## Lage3 L antigen family, member 3 in Rattus norvegicus

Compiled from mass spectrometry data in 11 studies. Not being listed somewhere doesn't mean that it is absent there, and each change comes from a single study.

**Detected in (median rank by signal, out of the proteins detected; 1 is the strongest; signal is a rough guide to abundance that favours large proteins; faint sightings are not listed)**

- kidney tubules; rank 2000 of 5900 (1 study)
- glomerulus; rank 2600 of 6200 (1 study)
- NR8383 cells; rank 2600 of 6000 (1 study)
- thymus; rank 2300 of 3800 (1 study)
- bone marrow mesenchymal stromal cells; rank 3400 of 7300 (1 study)
- left atrium; rank 3000 of 5600 (1 study)
- PC12 cells; rank 2400 of 3600 (1 study)
- liver; rank 2700 of 4400 (2 studies, 2700 to 2800)
- left ventricle; rank 3300 of 5400 (1 study)
- right ventricle; rank 3500 of 5300 (1 study)
- hippocampus; rank 5300 of 8500 (2 studies, 5100 to 5600)

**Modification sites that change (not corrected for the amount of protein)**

- S17 phosphorylation (D3ZPW6): differentiated rat L6 myotubes; hyperosmotic stress vs untreated: 1.6x higher (n=3)